== AAC3 (ADP,ATP carrier protein 3, mitochondrial) in Arabidopsis thaliana ==

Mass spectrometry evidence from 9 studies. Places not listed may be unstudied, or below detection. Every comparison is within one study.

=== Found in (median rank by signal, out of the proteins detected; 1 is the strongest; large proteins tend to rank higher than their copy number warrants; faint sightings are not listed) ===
- seedling (Arabidopsis thaliana with Actinacidiphila bryophytorum) [#69 of 2400 (1 study)]
- seedling (Arabidopsis thaliana with Actinacidiphila cocklensis) [#80 of 2400 (1 study)]
- seed [#410 of 7800 (1 study)]
- rosette [#500 of 4600 (2 studies, 360 to 630)]
- root [#680 of 7600 (3 studies, 53 to 2300)]
- shoot [#920 of 6100 (2 studies, 570 to 1300)]

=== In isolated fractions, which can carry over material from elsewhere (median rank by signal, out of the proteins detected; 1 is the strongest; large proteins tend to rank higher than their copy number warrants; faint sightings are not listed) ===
- seed, polysomes [#530 of 5300 (1 study)]
- seed, monosomes [#1700 of 6300 (1 study)]

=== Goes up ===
- imbibed (48 h) vs after-ripened seeds, monosomal fraction [seeds of Arabidopsis thaliana accession Cvi-0]: 2.7-fold (n=3)
- Cvi-0 vs Col-0, imbibed seeds, monosomal fraction [seeds of Arabidopsis thaliana accession Cvi-0 vs seeds of Arabidopsis thaliana accession Col-0]: 3.2-fold (n=3)
- Cvi-0 vs Col-0, imbibed seeds, polysomal fraction [seeds of Arabidopsis thaliana accession Cvi-0 vs seeds of Arabidopsis thaliana accession Col-0]: 4-fold (n=3)

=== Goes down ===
- nitrogen starvation vs control with nitrogen, in atg7 knockout [Arabidopsis thaliana plants]: 1.8-fold (n=4)